Title: Polar metabolites in raw beet (Beta vulgaris, Detroit Red) measured by HILIC LC-MS in negative mode

Beets bought at grocery stores were prepared as eaten, then freeze-dried and ground, and the powder was profiled for polar metabolites. The study records them as sugarbeet, but Detroit Red is a red table-beet cultivar of the same species, Beta vulgaris. Negative-mode HILIC favours small acids, sugars and sugar phosphates, and signal strength differs between compounds, so ranks reflect detectability as well as amount.

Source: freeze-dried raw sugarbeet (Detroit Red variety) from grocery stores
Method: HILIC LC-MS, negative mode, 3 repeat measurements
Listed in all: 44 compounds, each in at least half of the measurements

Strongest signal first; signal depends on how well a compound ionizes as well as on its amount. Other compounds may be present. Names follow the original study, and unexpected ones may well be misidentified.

Malic acid; Sucrose; Sedoheptulose; Succinic acid; Threonic acid; Malonic acid; Pentonic acid (tentative); Allantoin; Gluconic acid; Glyceric acid; Arabonic acid or Xylonic acid; Glycerophosphoglycerol; 3-Hydroxyadipic acid; 3-Hydroxy-3-methylglutaric acid; myo-Inositol; Allantoic acid; Fumaric acid; Isocitric lactone; Glycerophosphoinositol (tentative); Glucose 6-phosphate; Methylsuccinic acid; Arabinose; 3-Hydroxysuberic acid; Glucosamine 6-phosphate.
3-Deoxy-D-manno-octulosonic acid; Tartronic acid; Glutaric acid; UDP-glucose; Glucuronic acid; Maleic acid; UMP; Salicylic acid; Dehydroascorbic acid; Ribitol; UDP-galactose; Galactose 1-phosphate; Galactinol; 3-Methylglutaric acid or 2-Methylglutaric acid; Ribulose or Xylulose; Orotic acid; Inositol 1-phosphate; 3-Methylglutaconic acid; N-Acetylglucosamine 6-phosphate; 4-Hydroxybutyric acid: found in 2 of 3.

Sucrose ranks near the top, as expected for a beet root, which stores sugar as sucrose. Malic acid is the strongest signal here. Allantoin and allantoic acid are breakdown products of purines.